Argk – Arginine kinase, isoform E in Drosophila melanogaster [A8JNP2]

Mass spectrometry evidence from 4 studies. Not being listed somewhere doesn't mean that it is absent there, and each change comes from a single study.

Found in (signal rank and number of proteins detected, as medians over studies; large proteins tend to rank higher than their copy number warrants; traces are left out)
• midgut — #18 of 1400 (2 studies, 15 to 20)
• female reproductive tract — #48 of 1700 (1 study)
• male accessory gland — #110 of 1500 (1 study)
• trachea — #210 of 700 (1 study)

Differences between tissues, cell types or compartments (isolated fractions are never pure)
• Drosophila melanogaster | jump muscle vs flight muscle | 1.4x higher (n=2)